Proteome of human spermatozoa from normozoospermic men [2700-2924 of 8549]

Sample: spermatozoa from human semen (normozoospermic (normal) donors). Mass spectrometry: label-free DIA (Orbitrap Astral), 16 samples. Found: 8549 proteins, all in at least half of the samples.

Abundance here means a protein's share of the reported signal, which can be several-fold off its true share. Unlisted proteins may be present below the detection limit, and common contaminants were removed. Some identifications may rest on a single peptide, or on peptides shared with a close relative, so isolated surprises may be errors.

| gene | protein | abundance (ppm) | found in |
| --- | --- | --- | --- |
| ATG9A | Autophagy-related protein 9A | 43 | 16/16 |
| BORCS5 | BLOC-1-related complex subunit 5 | 43 | 16/16 |
| NUP133 | Nuclear pore complex protein Nup133 | 43 | 16/16 |
| ETNK2 | Ethanolamine kinase 2 | 43 | 16/16 |
| SMIM20 | Small integral membrane protein 20 | 43 | 16/16 |
| SPTBN2 | Spectrin beta chain, non-erythrocytic 2 | 43 | 16/16 |
| ARAF | Serine/threonine-protein kinase A-Raf | 43 | 16/16 |
| CLPB | Mitochondrial disaggregase | 43 | 16/16 |
| YIF1A | Protein YIF1A | 43 | 16/16 |
| ENOPH1 | Enolase-phosphatase E1 | 43 | 16/16 |
| NMRAL1 | NmrA-like family domain-containing protein 1 | 43 | 16/16 |
| COX7A2L | Cytochrome c oxidase subunit 7A2-like, mitochondrial | 43 | 16/16 |
| TIMM17B | Mitochondrial import inner membrane translocase subunit Tim17-B | 43 | 16/16 |
| CFAP46 | Cilia- and flagella-associated protein 46 | 43 | 16/16 |
| HBB | Hemoglobin subunit beta | 43 | 16/16 |
| TAGLN2 | Transgelin-2 | 43 | 16/16 |
| UBE2I | SUMO-conjugating enzyme UBC9 | 43 | 16/16 |
| PON1 | Serum paraoxonase/arylesterase 1 | 43 | 16/16 |
| CARM1 | Histone-arginine methyltransferase CARM1 | 43 | 16/16 |
| GNPDA1 | Glucosamine-6-phosphate deaminase 1 | 43 | 16/16 |
| BPGM | Bisphosphoglycerate mutase | 43 | 16/16 |
| LRRC40 | Leucine-rich repeat-containing protein 40 | 42 | 16/16 |
| TMEM63A | Mechanosensitive cation channel TMEM63A | 42 | 16/16 |
| RAB3IL1 | Guanine nucleotide exchange factor for Rab-3A | 42 | 16/16 |
| LRRC51 | Leucine-rich repeat-containing protein 51 | 42 | 16/16 |
| EXOC5 | Exocyst complex component 5 | 42 | 16/16 |
| INPP1 | Inositol polyphosphate 1-phosphatase | 42 | 16/16 |
| FES | Tyrosine-protein kinase Fes/Fps | 42 | 16/16 |
| LY6L | Lymphocyte antigen 6L | 42 | 16/16 |
| STUB1 | E3 ubiquitin-protein ligase CHIP | 42 | 16/16 |
| ARL13A | ADP-ribosylation factor-like protein 13A | 42 | 16/16 |
| MFF | Mitochondrial fission factor | 42 | 16/16 |
| GPNMB | Transmembrane glycoprotein NMB | 42 | 16/16 |
| SPINT1 | Kunitz-type protease inhibitor 1 | 42 | 16/16 |
| DPYSL3 | Dihydropyrimidinase-related protein 3 | 42 | 16/16 |
| PIERCE1 | Piercer of microtubule wall 1 protein | 42 | 16/16 |
| MAGED2 | Melanoma-associated antigen D2 | 42 | 16/16 |
| COLGALT1 | Procollagen galactosyltransferase 1 | 42 | 16/16 |
| MTOR | Serine/threonine-protein kinase mTOR | 42 | 16/16 |
| PHOSPHO1 | Phosphoethanolamine/phosphocholine phosphatase | 42 | 16/16 |
| ANK2 | Ankyrin-2 | 42 | 15/16 |
| DIP2B | Disco-interacting protein 2 homolog B | 42 | 16/16 |
| TEX30 | Testis-expressed protein 30 | 42 | 16/16 |
| DHH | Desert hedgehog protein | 42 | 16/16 |
| ETDB/ETDA | Embryonic testis differentiation protein homolog B | 42 | 16/16 |
| BABAM2 | BRISC and BRCA1-A complex member 2 | 42 | 16/16 |
| REPS2 | RalBP1-associated Eps domain-containing protein 2 | 42 | 16/16 |
| TEX264 | Testis-expressed protein 264 | 42 | 16/16 |
| CYLD | Ubiquitin carboxyl-terminal hydrolase CYLD | 42 | 16/16 |
| STAT6 | Signal transducer and activator of transcription 6 | 42 | 16/16 |
| TNC | Tenascin | 42 | 16/16 |
| NNT | NAD(P) transhydrogenase, mitochondrial | 42 | 16/16 |
| PIGO | GPI ethanolamine phosphate transferase 3, catalytic subunit | 42 | 16/16 |
| DERL1 | Derlin-1 | 42 | 16/16 |
| GALNT3 | Polypeptide N-acetylgalactosaminyltransferase 3 | 42 | 16/16 |
| CORO7 | Coronin-7 | 42 | 16/16 |
| WDR19 | WD repeat-containing protein 19 | 42 | 16/16 |
| PSMG4 | Proteasome assembly chaperone 4 | 42 | 16/16 |
| HSPA14 | Heat shock 70 kDa protein 14 | 42 | 16/16 |
| IQCK | IQ domain-containing protein K | 41 | 16/16 |
| EXOC6 | Exocyst complex component 6 | 41 | 16/16 |
| TMEM249 | Cation channel sperm-associated auxiliary subunit TMEM249 | 41 | 16/16 |
| CDC42BPB | Serine/threonine-protein kinase MRCK beta | 41 | 16/16 |
| LIN7A | Protein lin-7 homolog A | 41 | 16/16 |
| SLC44A2 | Choline transporter-like protein 2 | 41 | 16/16 |
| KCNMA1 | Calcium-activated potassium channel subunit alpha-1 | 41 | 16/16 |
| CXorf65 | Uncharacterized protein CXorf65 | 41 | 16/16 |
| SUMO3 | Small ubiquitin-related modifier 3 | 41 | 15/16 |
| DCUN1D1 | DCN1-like protein 1 | 41 | 16/16 |
| PRTN3 | Myeloblastin | 41 | 16/16 |
| RCN1 | Reticulocalbin-1 | 41 | 16/16 |
| DHRS11 | Dehydrogenase/reductase SDR family member 11 | 41 | 16/16 |
| LMAN2L | VIP36-like protein | 41 | 16/16 |
| TESC | Calcineurin B homologous protein 3 | 41 | 16/16 |
| PFAS | Phosphoribosylformylglycinamidine synthase | 41 | 16/16 |
| PLGRKT | Plasminogen receptor (KT) | 41 | 16/16 |
| KRT7 | Keratin, type II cytoskeletal 7 | 41 | 16/16 |
| AP3M1 | AP-3 complex subunit mu-1 | 41 | 16/16 |
| SPATA31D4 | Spermatogenesis-associated protein 31D4 | 41 | 15/16 |
| CFAP144P1 | Protein CFAP144P1 | 41 | 16/16 |
| RETREG2 | Reticulophagy regulator 2 | 41 | 16/16 |
| CCDC83 | Coiled-coil domain-containing protein 83 | 41 | 16/16 |
| S100A2 | Protein S100-A2 | 41 | 14/16 |
| CLIC4 | Chloride intracellular channel protein 4 | 41 | 16/16 |
| VPS11 | Vacuolar protein sorting-associated protein 11 homolog | 41 | 16/16 |
| GPHN | Gephyrin | 41 | 16/16 |
| ARHGEF1 | Rho guanine nucleotide exchange factor 1 | 41 | 16/16 |
| FGD6 | FYVE, RhoGEF and PH domain-containing protein 6 | 41 | 16/16 |
| NUCB1 | Nucleobindin-1 | 41 | 16/16 |
| SEPTIN2 | Septin-2 | 41 | 16/16 |
| SERPINF2 | Alpha-2-antiplasmin | 41 | 16/16 |
| AP3S1 | AP-3 complex subunit sigma-1 | 41 | 16/16 |
| BRAT1 | Integrator complex assembly factor BRAT1 | 41 | 16/16 |
| PRND | Prion-like protein doppel | 41 | 16/16 |
| PUDP | Pseudouridine-5'-phosphatase | 41 | 16/16 |
| LRRK1 | Leucine-rich repeat serine/threonine-protein kinase 1 | 40 | 16/16 |
| OSBPL10 | Oxysterol-binding protein-related protein 10 | 40 | 16/16 |
| CCDC159 | Coiled-coil domain-containing protein 159 | 40 | 16/16 |
| AP4B1 | AP-4 complex subunit beta-1 | 40 | 16/16 |
| GHDC | GH3 domain-containing protein | 40 | 16/16 |
| AFDN | Afadin | 40 | 16/16 |
| CYTH2 | Cytohesin-2 | 40 | 16/16 |
| CRLF3 | Cytokine receptor-like factor 3 | 40 | 16/16 |
| C11orf54 | Ester hydrolase C11orf54 | 40 | 16/16 |
| CHPT1 | Cholinephosphotransferase 1 | 40 | 16/16 |
| FAM153B | Protein FAM153B | 40 | 16/16 |
| NTPCR | Cancer-related nucleoside-triphosphatase | 40 | 16/16 |
| NUDT18 | 8-oxo-dGDP phosphatase NUDT18 | 40 | 16/16 |
| IRF6 | Interferon regulatory factor 6 | 40 | 16/16 |
| MMP2 | 72 kDa type IV collagenase | 40 | 16/16 |
| RAD23A | UV excision repair protein RAD23 homolog A | 40 | 16/16 |
| METAP1 | Methionine aminopeptidase 1 | 40 | 16/16 |
| ARRB1 | Beta-arrestin-1 | 40 | 16/16 |
| ACTR3B | Actin-related protein 3B | 40 | 16/16 |
| ALG8 | Dolichyl pyrophosphate Glc1Man9GlcNAc2 alpha-1,3-glucosyltransferase | 40 | 16/16 |
| SPAG9 | C-Jun-amino-terminal kinase-interacting protein 4 | 40 | 16/16 |
| TEX54 | Testis-expressed protein 54 | 40 | 16/16 |
| SAXO5 | Stabilizer of axonemal microtubules 5 | 40 | 16/16 |
| WDR62 | WD repeat-containing protein 62 | 40 | 16/16 |
| CCDC180 | Coiled-coil domain-containing protein 180 | 40 | 16/16 |
| ANKMY1 | Ankyrin repeat and MYND domain-containing protein 1 | 40 | 16/16 |
| OXSM | 3-oxoacyl-[acyl-carrier-protein] synthase, mitochondrial | 40 | 16/16 |
| PPID | Peptidyl-prolyl cis-trans isomerase D | 40 | 16/16 |
| DSP | Desmoplakin | 40 | 16/16 |
| RND2 | Rho-related GTP-binding protein RhoN | 40 | 16/16 |
| DPP8 | Dipeptidyl peptidase 8 | 40 | 16/16 |
| TRAPPC4 | Trafficking protein particle complex subunit 4 | 40 | 16/16 |
| ZNG1C/ZNG1E | Zinc-regulated GTPase metalloprotein activator 1C | 40 | 16/16 |
| VPS36 | Vacuolar protein-sorting-associated protein 36 | 40 | 16/16 |
| NAPG | Gamma-soluble NSF attachment protein | 40 | 16/16 |
| RALB | Ras-related protein Ral-B | 40 | 16/16 |
| PPIF | Peptidyl-prolyl cis-trans isomerase F, mitochondrial | 40 | 16/16 |
| NRBP1 | Nuclear receptor-binding protein | 40 | 16/16 |
| HIDE1 | Protein HIDE1 | 40 | 16/16 |
| S100A6 | Protein S100-A6 | 40 | 16/16 |
| CCDC166 | Coiled-coil domain-containing protein 166 | 40 | 16/16 |
| SLC25A41 | Mitochondrial carrier protein SCaMC-3L | 40 | 15/16 |
| ATP8A1 | Phospholipid-transporting ATPase IA | 40 | 16/16 |
| COIL | Coilin | 40 | 16/16 |
| WFDC10A | WAP four-disulfide core domain protein 10A | 40 | 15/16 |
| GCLM | Glutamate--cysteine ligase regulatory subunit | 40 | 16/16 |
| RIGI | Antiviral innate immune response receptor RIG-I | 40 | 16/16 |
| BOLA2 | BolA-like protein 2 | 40 | 16/16 |
| IFT88 | Intraflagellar transport protein 88 homolog | 40 | 16/16 |
| RPL34 | Large ribosomal subunit protein eL34 | 39 | 16/16 |
| CEP131 | Centrosomal protein of 131 kDa | 39 | 16/16 |
| GUSB | Beta-glucuronidase | 39 | 16/16 |
| MGAT2 | Alpha-1,6-mannosyl-glycoprotein 2-beta-N-acetylglucosaminyltransferase | 39 | 16/16 |
| RP2 | Protein XRP2 | 39 | 16/16 |
| SEPTIN8 | Septin-8 | 39 | 16/16 |
| RALBP1 | RalA-binding protein 1 | 39 | 16/16 |
| MTMR9 | Myotubularin-related protein 9 | 39 | 16/16 |
| TRIM25 | E3 ubiquitin/ISG15 ligase TRIM25 | 39 | 16/16 |
| NIBAN2 | Protein Niban 2 | 39 | 16/16 |
| SRP54 | Signal recognition particle subunit SRP54 | 39 | 16/16 |
| ABCB11 | Bile salt export pump | 39 | 15/16 |
| POC1A | POC1 centriolar protein homolog A | 39 | 16/16 |
| EFCAB2 | Dynein regulatory complex protein 8 | 39 | 16/16 |
| JTB | Protein JTB | 39 | 16/16 |
| UGGT2 | UDP-glucose:glycoprotein glucosyltransferase 2 | 39 | 16/16 |
| STAM2 | Signal transducing adapter molecule 2 | 39 | 16/16 |
| NF1 | Neurofibromin | 39 | 16/16 |
| AKT3 | RAC-gamma serine/threonine-protein kinase | 39 | 16/16 |
| RASAL1 | RasGAP-activating-like protein 1 | 39 | 14/16 |
| AK6 | Adenylate kinase isoenzyme 6 | 39 | 16/16 |
| SLC11A2 | Natural resistance-associated macrophage protein 2 | 39 | 16/16 |
| TTC9C | Tetratricopeptide repeat protein 9C | 39 | 16/16 |
| NPEPL1 | Probable aminopeptidase NPEPL1 | 39 | 16/16 |
| ARPC5L | Actin-related protein 2/3 complex subunit 5-like protein | 39 | 16/16 |
| NACA | Nascent polypeptide-associated complex subunit alpha, muscle-specific form | 39 | 16/16 |
| FCSK | L-fucose kinase | 39 | 16/16 |
| SPMIP2 | Protein SPMIP2 | 39 | 16/16 |
| ISCU | Iron-sulfur cluster assembly enzyme ISCU | 39 | 16/16 |
| CUX1 | Homeobox protein cut-like 1 | 39 | 15/16 |
| SLC2A7 | Solute carrier family 2, facilitated glucose transporter member 7 | 39 | 15/16 |
| CCNY | Cyclin-Y | 39 | 16/16 |
| JAK1 | Tyrosine-protein kinase JAK1 | 39 | 16/16 |
| SUMF2 | Inactive C-alpha-formylglycine-generating enzyme 2 | 39 | 16/16 |
| USP11 | Ubiquitin carboxyl-terminal hydrolase 11 | 39 | 16/16 |
| ALDH2 | Aldehyde dehydrogenase, mitochondrial | 39 | 16/16 |
| CCZ1B/CCZ1 | Vacuolar fusion protein CCZ1 homolog B | 39 | 16/16 |
| SLC66A2 | Solute carrier family 66 member 2 | 39 | 16/16 |
| KIF2C | Kinesin-like protein KIF2C | 39 | 16/16 |
| RRM2B | Ribonucleoside-diphosphate reductase subunit M2 B | 39 | 16/16 |
| KTN1 | Kinectin | 39 | 16/16 |
| CRYZL1 | Quinone oxidoreductase-like protein 1 | 39 | 16/16 |
| EIF3J | Eukaryotic translation initiation factor 3 subunit J | 39 | 16/16 |
| SCAMP3 | Secretory carrier-associated membrane protein 3 | 39 | 16/16 |
| RNASE4 | Ribonuclease 4 | 39 | 16/16 |
| RAB32 | Ras-related protein Rab-32 | 39 | 16/16 |
| LMF2 | Lipase maturation factor 2 | 39 | 16/16 |
| ARPC1A | Actin-related protein 2/3 complex subunit 1A | 38 | 16/16 |
| C1GALT1C1 | C1GALT1-specific chaperone 1 | 38 | 16/16 |
| GRK6 | G protein-coupled receptor kinase 6 | 38 | 16/16 |
| C16orf96 | Uncharacterized protein C16orf96 | 38 | 16/16 |
| PDE11A | Dual 3',5'-cyclic-AMP and -GMP phosphodiesterase 11A | 38 | 16/16 |
| YIPF4 | Protein YIPF4 | 38 | 16/16 |
| MACROH2A1 | Core histone macro-H2A.1 | 38 | 16/16 |
| TRIP12 | E3 ubiquitin-protein ligase TRIP12 | 38 | 16/16 |
| CTSZ | Cathepsin Z | 38 | 16/16 |
| PHTF1 | Protein PHTF1 | 38 | 16/16 |
| DPY30 | Protein dpy-30 homolog | 38 | 16/16 |
| PAAF1 | Proteasomal ATPase-associated factor 1 | 38 | 16/16 |
| FUT3 | 3-galactosyl-N-acetylglucosaminide 4-alpha-L-fucosyltransferase FUT3 | 38 | 16/16 |
| HYAL3 | Hyaluronidase-3 | 38 | 16/16 |
| NUP107 | Nuclear pore complex protein Nup107 | 38 | 16/16 |
| KCTD14 | BTB/POZ domain-containing protein KCTD14 | 38 | 16/16 |
| CERS2 | Ceramide synthase 2 | 38 | 16/16 |
| POTEF | POTE ankyrin domain family member F | 38 | 13/16 |
| CNOT1 | CCR4-NOT transcription complex subunit 1 | 38 | 16/16 |
| TEX261 | Protein TEX261 | 38 | 16/16 |
| ITGB2 | Integrin beta-2 | 38 | 16/16 |
| ADGRG1 | Adhesion G-protein coupled receptor G1 | 38 | 16/16 |
| AAK1 | AP2-associated protein kinase 1 | 38 | 16/16 |
| WARS2 | Tryptophan--tRNA ligase, mitochondrial | 38 | 16/16 |
| FAM98C | Protein FAM98C | 38 | 16/16 |
| RAB25 | Ras-related protein Rab-25 | 38 | 16/16 |
| FIBP | Acidic fibroblast growth factor intracellular-binding protein | 38 | 16/16 |
| FAM3D | Protein FAM3D | 38 | 16/16 |
| GATD1 | Glutamine amidotransferase-like class 1 domain-containing protein 1 | 38 | 16/16 |
| PTGDS | Prostaglandin-H2 D-isomerase | 38 | 16/16 |
| CLPSL1 | Colipase-like protein 1 | 38 | 16/16 |
| PFN2 | Profilin-2 | 38 | 16/16 |
| CERT1 | Ceramide transfer protein | 38 | 16/16 |
| FAM81B | Protein FAM81B | 38 | 16/16 |